Putative ubiquitin-like protein (C4B63_95g55) in Trypanosoma cruzi [A0A2V2UYK8]

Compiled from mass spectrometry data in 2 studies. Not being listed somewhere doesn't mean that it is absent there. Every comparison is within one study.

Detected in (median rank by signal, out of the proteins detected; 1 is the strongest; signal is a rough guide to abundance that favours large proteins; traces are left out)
cultured cells: rank 1300 of 3200 (1 study)
cultured cells (Trypanosoma cruzi with Rattus norvegicus): rank 1400 of 3100 (1 study)
trypomastigotes: rank 1300 of 2300 (1 study)

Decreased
Trypanosoma cruzi Sylvio X10 metacyclic trypomastigotes purified from culture vs Trypanosoma cruzi Sylvio X10 epimastigotes from axenic culture | metacyclic trypomastigotes vs epimastigotes | 1.7× (n=4)
Trypanosoma cruzi Sylvio X10 cell culture-derived trypomastigotes from infected H9-C2 cardiomyocyte cultures vs Trypanosoma cruzi Sylvio X10 epimastigotes from axenic culture | cell-derived trypomastigotes vs epimastigotes | 1.7× (n=4)